**RHTO_03968 Large subunit ribosomal protein L7Ae, Rhodotorula toruloides**

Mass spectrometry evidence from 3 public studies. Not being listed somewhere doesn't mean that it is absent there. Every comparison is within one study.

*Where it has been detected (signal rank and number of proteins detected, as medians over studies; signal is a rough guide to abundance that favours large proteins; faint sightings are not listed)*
  cultured cells; #48 of 2800 (3 studies, 39 to 83)

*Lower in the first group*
  Rhodotorula toruloides CBS 14 cells grown in batch bioreactor cultures under nitrogen limitation; xylose vs glucose as sole carbon source: 1.6× (n=3)
  Rhodotorula toruloides cells grown on xylose in batch bioreactors; adapted strain with 20 mmol/L H2O2 (171 h) vs parental strain without H2O2 (168 h), both in late stationary phase: 1.6× (n=3)